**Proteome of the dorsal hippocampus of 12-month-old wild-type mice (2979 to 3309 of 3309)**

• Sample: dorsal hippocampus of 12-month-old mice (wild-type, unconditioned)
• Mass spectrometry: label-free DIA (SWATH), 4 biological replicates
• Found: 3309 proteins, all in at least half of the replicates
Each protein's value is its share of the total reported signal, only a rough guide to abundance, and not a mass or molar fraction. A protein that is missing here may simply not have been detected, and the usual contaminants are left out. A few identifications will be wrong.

Slc20a1: 17 ppm; Pitrm1: 17 ppm, found in 2 of 4; Kcnb1: 17 ppm, found in 2 of 4; Ilvbl: 17 ppm, found in 3 of 4; Afg3l2: 17 ppm, found in 2 of 4; Slc1a1: 17 ppm; Apba1: 16 ppm, found in 3 of 4; Usp24: 16 ppm; Cbr2: 16 ppm; Hnrnph1: 16 ppm; Crip2: 16 ppm, found in 2 of 4; Prima1: 16 ppm, found in 2 of 4; Pcp4l1: 16 ppm; Marcks: 16 ppm; Rmnd1: 16 ppm, found in 3 of 4; Zmym3: 16 ppm; Arhgap32: 16 ppm, found in 2 of 4; Snx6: 16 ppm, found in 2 of 4; Numbl: 16 ppm, found in 3 of 4; Ag2: 16 ppm, found in 2 of 4; Snu13: 16 ppm, found in 3 of 4; Acbd5: 16 ppm, found in 3 of 4; Timm22: 16 ppm, found in 3 of 4; Lsmem1: 16 ppm, found in 3 of 4; Rangap1: 16 ppm, found in 3 of 4; Cdc42ep4: 16 ppm, found in 2 of 4; Metap2: 16 ppm, found in 3 of 4; Pafah1b1: 16 ppm, found in 3 of 4.
Bloc1s1: 16 ppm, found in 2 of 4; Fbl: 16 ppm; Ap3s1: 16 ppm; Pltp: 16 ppm, found in 3 of 4; Abhd16a: 16 ppm; Erc2: 15 ppm, found in 3 of 4; Klc2: 15 ppm, found in 3 of 4; Tbce: 15 ppm; Arc: 15 ppm, found in 3 of 4; Naa25: 15 ppm, found in 3 of 4; Ppip5k1/Ppip5k2: 15 ppm; Ppp6c: 15 ppm, found in 3 of 4; Ccsap: 15 ppm, found in 2 of 4; Tamm41: 15 ppm, found in 2 of 4; Iglon5: 15 ppm, found in 3 of 4; Zfand1: 15 ppm, found in 3 of 4; Gfra2: 15 ppm; Kctd6: 15 ppm, found in 2 of 4; Higd2a: 15 ppm, found in 3 of 4; Clns1a: 15 ppm, found in 2 of 4; Strada: 15 ppm, found in 2 of 4; Lrsam1: 15 ppm, found in 3 of 4; Dcc: 15 ppm, found in 2 of 4; Anxa1: 15 ppm, found in 3 of 4; Ube3c: 15 ppm, found in 3 of 4; Des: 15 ppm, found in 3 of 4; Mrpl54: 15 ppm, found in 3 of 4; Mettl1: 15 ppm, found in 3 of 4.
Slc1a7: 15 ppm; Slc9a6: 15 ppm, found in 2 of 4; Siglec1: 14 ppm, found in 2 of 4; Hfm1: 14 ppm, found in 3 of 4; Tgfb1i1: 14 ppm, found in 2 of 4; Chd5/Chd4: 14 ppm, found in 2 of 4; Pptc7: 14 ppm, found in 2 of 4; Ogfod1: 14 ppm; Stx4: 14 ppm, found in 3 of 4; Becn1: 14 ppm, found in 3 of 4; Pycr2: 14 ppm; Agap1: 14 ppm, found in 2 of 4; Dennd4b: 14 ppm; Ngfr: 14 ppm; Smg9: 14 ppm, found in 2 of 4; Stag2: 14 ppm; Tpd52l1: 14 ppm, found in 3 of 4; Adam10: 14 ppm, found in 3 of 4; Psmf1: 14 ppm, found in 3 of 4; Gripap1: 14 ppm, found in 3 of 4; Srsf5: 14 ppm, found in 2 of 4; Pam: 14 ppm, found in 2 of 4; Cuedc2: 14 ppm; Asns: 14 ppm, found in 3 of 4; Atp6v1g1: 14 ppm; Enah: 14 ppm, found in 3 of 4; Strip2: 14 ppm, found in 2 of 4; Mzt2: 14 ppm.
Icoslg: 14 ppm, found in 2 of 4; Tomm5: 14 ppm, found in 3 of 4; Birc6: 13 ppm, found in 3 of 4; Prkab1: 13 ppm; Nudt4: 13 ppm, found in 3 of 4; Mt3: 13 ppm; Cast: 13 ppm, found in 2 of 4; Myo5b/Myo5a: 13 ppm, found in 2 of 4; Mtss1: 13 ppm; Fhl1: 13 ppm, found in 2 of 4; Tmem41b: 13 ppm, found in 3 of 4; Pycr3: 13 ppm; Cog2: 13 ppm, found in 3 of 4; Bri3bp: 13 ppm, found in 3 of 4; Scrg1: 13 ppm, found in 3 of 4; Tiam2: 13 ppm, found in 3 of 4; Psma6: 13 ppm, found in 3 of 4; Serpina3m: 13 ppm; Cc2d1a: 13 ppm, found in 2 of 4; Gas7: 13 ppm, found in 2 of 4; Trmt112: 13 ppm, found in 2 of 4; Praf2: 13 ppm, found in 2 of 4; Tpr: 13 ppm, found in 2 of 4; Pakap: 13 ppm, found in 3 of 4; Tsc2: 12 ppm, found in 3 of 4; Rbm14: 12 ppm; Bysl: 12 ppm, found in 3 of 4; Ggt5: 12 ppm, found in 3 of 4.
Gatc: 12 ppm, found in 2 of 4; Plcd1: 12 ppm, found in 3 of 4; Pde10a: 12 ppm, found in 3 of 4; Sdf2: 12 ppm, found in 2 of 4; Saal1: 12 ppm; Pbdc1: 12 ppm, found in 2 of 4; Dop1a: 12 ppm, found in 3 of 4; Homer3: 12 ppm, found in 2 of 4; Cert1: 12 ppm; Crppa: 12 ppm, found in 2 of 4; Stat3: 12 ppm, found in 3 of 4; Lyrm4: 12 ppm, found in 2 of 4; Gpsm1: 12 ppm, found in 2 of 4; Aplp2: 12 ppm, found in 3 of 4; Fbxo6: 12 ppm, found in 3 of 4; Rbm8a: 12 ppm, found in 3 of 4; Sult1a1: 12 ppm, found in 2 of 4; Rps6kc1: 12 ppm, found in 2 of 4; Ranbp6: 12 ppm, found in 2 of 4; Relch: 12 ppm; Nploc4: 11 ppm; Acap2: 11 ppm, found in 2 of 4; Hcfc1: 11 ppm, found in 2 of 4; Slc6a13/Slc6a12: 11 ppm, found in 2 of 4; Nat8l: 11 ppm, found in 2 of 4; Bnip1: 11 ppm, found in 3 of 4; Lrrc75a: 11 ppm, found in 2 of 4; Ide: 11 ppm, found in 2 of 4.
Arl8a: 11 ppm, found in 2 of 4; Chmp1a: 11 ppm, found in 3 of 4; Lpar1: 11 ppm, found in 3 of 4; Rbm42: 11 ppm, found in 2 of 4; Coa7: 11 ppm, found in 3 of 4; Stx5: 11 ppm, found in 2 of 4; Rdh11: 11 ppm; Igfals: 11 ppm, found in 2 of 4; Smarca2: 11 ppm, found in 3 of 4; Elavl2: 11 ppm, found in 2 of 4; Adcy8: 11 ppm, found in 3 of 4; Shoc2: 11 ppm; Ddx19a/Ddx25: 11 ppm, found in 2 of 4; Rab9a: 11 ppm, found in 2 of 4; Plxnc1: 11 ppm, found in 3 of 4; Copz1: 11 ppm; Ccdc28a: 11 ppm, found in 2 of 4; Ccdc136: 11 ppm, found in 2 of 4; Osgep: 11 ppm; Rapgef1: 11 ppm, found in 2 of 4; Mtrex: 11 ppm; Ik: 10 ppm, found in 2 of 4; Slc7a5: 10 ppm, found in 2 of 4; Prom1: 10 ppm, found in 3 of 4; Angel2: 10 ppm, found in 2 of 4; Gprasp1: 10 ppm, found in 3 of 4; Ptgs1: 10 ppm; Upp2: 10 ppm.
Setd7: 10 ppm, found in 2 of 4; Cacnb4: 10 ppm, found in 2 of 4; Nptx2: 10 ppm, found in 2 of 4; Calca: 10 ppm, found in 2 of 4; Akap7: 10 ppm, found in 2 of 4; Atp2c1: 10 ppm, found in 2 of 4; Cmas: 10 ppm, found in 2 of 4; Eftud2: 10 ppm, found in 2 of 4; Syn1: 9.9 ppm, found in 3 of 4; Nprl2: 9.9 ppm, found in 3 of 4; Edf1: 9.9 ppm, found in 3 of 4; Diablo: 9.8 ppm; Septin8: 9.8 ppm, found in 2 of 4; Psen1/Psen2: 9.8 ppm, found in 2 of 4; Cd34: 9.8 ppm, found in 2 of 4; Irf2bpl: 9.8 ppm, found in 2 of 4; Iqcb1: 9.7 ppm, found in 3 of 4; Nap1l5: 9.6 ppm; Svip: 9.6 ppm, found in 3 of 4; Pgrmc2: 9.6 ppm, found in 2 of 4; B630019K06Rik: 9.5 ppm, found in 2 of 4; Mob1b/Mob1a: 9.5 ppm, found in 2 of 4; Rgs10: 9.4 ppm, found in 2 of 4; Camsap3: 9.4 ppm, found in 2 of 4; Msrb2: 9.4 ppm, found in 2 of 4; H1-5: 9.3 ppm, found in 2 of 4; Flii: 9.1 ppm, found in 2 of 4; Hmgcs1: 9.1 ppm, found in 2 of 4.
Acox1: 9 ppm, found in 3 of 4; Patl1: 9 ppm, found in 2 of 4; Mprip: 9 ppm, found in 3 of 4; Doc2a: 9 ppm, found in 3 of 4; Rab15: 8.9 ppm, found in 2 of 4; Fxyd1: 8.9 ppm, found in 3 of 4; Gba1: 8.8 ppm, found in 2 of 4; Vps9d1: 8.8 ppm, found in 2 of 4; Lsm3: 8.7 ppm, found in 3 of 4; Uncharacterized protein C2orf72 homolog (Q9CYS6): 8.7 ppm, found in 2 of 4; Cacna1e: 8.7 ppm, found in 2 of 4; Xpo4: 8.7 ppm; Cdc5l: 8.7 ppm, found in 2 of 4; Ehbp1: 8.7 ppm, found in 2 of 4; Arhgef1: 8.6 ppm, found in 2 of 4; Creld1: 8.6 ppm, found in 2 of 4; Josd2: 8.5 ppm, found in 3 of 4; Ppp1r11: 8.5 ppm, found in 2 of 4; Stk16: 8.4 ppm, found in 3 of 4; Iqsec3: 8.4 ppm, found in 3 of 4; Rps14: 8.4 ppm, found in 3 of 4; Myl9: 8.3 ppm, found in 2 of 4; Ntng2: 8.2 ppm, found in 3 of 4; Csnk1d: 8.2 ppm, found in 2 of 4; Nudt9: 8.1 ppm, found in 2 of 4; Sphkap: 8.1 ppm, found in 2 of 4; Bacc1: 8.1 ppm, found in 2 of 4; Tmem126b: 8.1 ppm, found in 2 of 4.
Gosr1: 8 ppm, found in 2 of 4; Igsf11: 8 ppm, found in 2 of 4; Isca2: 7.9 ppm, found in 2 of 4; Lactb2: 7.9 ppm, found in 2 of 4; Anapc7: 7.9 ppm, found in 3 of 4; Gm56451: 7.8 ppm, found in 2 of 4; Lrtm2: 7.8 ppm, found in 2 of 4; Acss1: 7.6 ppm, found in 2 of 4; Chchd10: 7.6 ppm, found in 2 of 4; Pcca: 7.6 ppm; Dlgap1: 7.5 ppm; Znf326: 7.5 ppm, found in 2 of 4; Apba2: 7.4 ppm, found in 2 of 4; Iws1: 7.3 ppm; Pi15: 7.1 ppm, found in 2 of 4; Syngr2: 7 ppm, found in 2 of 4; Jakmip2: 6.7 ppm, found in 2 of 4; Trappc13: 6.7 ppm, found in 2 of 4; Dnajb11: 6.7 ppm, found in 2 of 4; Pofut2: 6.7 ppm, found in 2 of 4; Rpl24: 6.7 ppm, found in 2 of 4; Hspg2: 6.6 ppm, found in 2 of 4; Phpt1: 6.6 ppm, found in 3 of 4; Sorbs1: 6.6 ppm, found in 2 of 4; Kif3c: 6.6 ppm, found in 2 of 4; Psmb6: 6.6 ppm, found in 2 of 4; Herc1: 6.6 ppm, found in 3 of 4; Araf: 6.5 ppm.
Pou2f3: 6.5 ppm, found in 2 of 4; Cox18: 6.5 ppm, found in 3 of 4; Sacs: 6.5 ppm, found in 3 of 4; Cystm1: 6.5 ppm; Gpr37: 6.4 ppm, found in 3 of 4; Dmd: 6.4 ppm, found in 2 of 4; Pcyt2: 6.4 ppm, found in 2 of 4; Sec61b: 6.3 ppm, found in 2 of 4; Usp4: 6.1 ppm, found in 2 of 4; Cbx3: 6 ppm, found in 3 of 4; Jakmip1: 6 ppm, found in 2 of 4; Mlec: 6 ppm, found in 3 of 4; Fastkd5: 6 ppm, found in 2 of 4; Timm23: 5.9 ppm, found in 2 of 4; Srrt: 5.9 ppm, found in 2 of 4; Mycbp2: 5.8 ppm, found in 2 of 4; Rab8b: 5.8 ppm, found in 2 of 4; Fam168a: 5.8 ppm, found in 2 of 4; Npc2: 5.7 ppm, found in 2 of 4; Fam241b: 5.7 ppm, found in 2 of 4; Sncg: 5.7 ppm; Pgam5: 5.6 ppm, found in 2 of 4; Telo2: 5.6 ppm, found in 2 of 4; Cavin1: 5.5 ppm, found in 2 of 4; Ube2v1: 5.5 ppm, found in 2 of 4; Ccdc92: 5.5 ppm, found in 2 of 4; Serpinc1: 5.4 ppm, found in 2 of 4; Srprb: 5.4 ppm, found in 3 of 4.
Pcbd2: 5.1 ppm, found in 2 of 4; Isca1: 5.1 ppm, found in 2 of 4; Lztfl1: 5.1 ppm, found in 2 of 4; Dnajc11: 5 ppm, found in 2 of 4; Fxr1: 4.9 ppm, found in 2 of 4; Panx2: 4.9 ppm, found in 2 of 4; Sipa1l1: 4.8 ppm, found in 2 of 4; Fabp5: 4.6 ppm, found in 2 of 4; Arfip1: 4.6 ppm, found in 2 of 4; Phyhipl: 4.5 ppm, found in 2 of 4; Lingo2/Lingo1: 4.5 ppm, found in 2 of 4; Iscu: 4.4 ppm, found in 2 of 4; Rrbp1: 4.3 ppm, found in 2 of 4; Uncharacterized protein C1orf198 homolog (Q8C3W1): 4.3 ppm, found in 2 of 4; Dnaja3: 4.3 ppm, found in 2 of 4; Hmbs: 4.1 ppm, found in 2 of 4; Pik3r4: 4.1 ppm, found in 2 of 4; Gprasp2: 4 ppm, found in 2 of 4; Agpat4: 3.9 ppm, found in 2 of 4; Erh: 3.8 ppm, found in 2 of 4; Gns: 3.8 ppm, found in 2 of 4; Arhgap39: 3.8 ppm, found in 2 of 4; Nrxn2: 3.8 ppm, found in 2 of 4; Nav1: 3.8 ppm, found in 2 of 4; Src: 3.7 ppm, found in 2 of 4; Rps23: 3.5 ppm, found in 2 of 4; Ndufaf2: 3.4 ppm, found in 2 of 4; Smpdl3b: 3.4 ppm, found in 2 of 4.
Rps11: 3.3 ppm, found in 2 of 4; Cope: 3.3 ppm, found in 2 of 4; Nme3: 3.1 ppm, found in 2 of 4; D430041D05Rik: 3.1 ppm, found in 2 of 4; Eif4enif1: 3.1 ppm, found in 2 of 4; Tmem230: 3 ppm, found in 2 of 4; Chchd4: 2.9 ppm, found in 2 of 4; Yif1b: 2.6 ppm, found in 2 of 4; Nudt10/Nudt11: 2.5 ppm, found in 2 of 4; Nrdc: 2.3 ppm, found in 2 of 4; Ssbp1: 2.2 ppm, found in 2 of 4; Spag1: 2 ppm, found in 2 of 4; Afdn: 1.9 ppm, found in 2 of 4; Zyx: 1.8 ppm, found in 2 of 4; Arhgef10l: 1.8 ppm, found in 2 of 4; Fmnl1: 1.7 ppm, found in 2 of 4; Gnai3: 1.7 ppm, found in 2 of 4; Arf4: 1.6 ppm, found in 2 of 4; Shisa7: 1.5 ppm, found in 2 of 4; Cnih2: 1.4 ppm, found in 2 of 4; Shroom3: 1.3 ppm, found in 2 of 4; Gigyf2: 1.3 ppm, found in 2 of 4; Top1: 0.72 ppm, found in 2 of 4.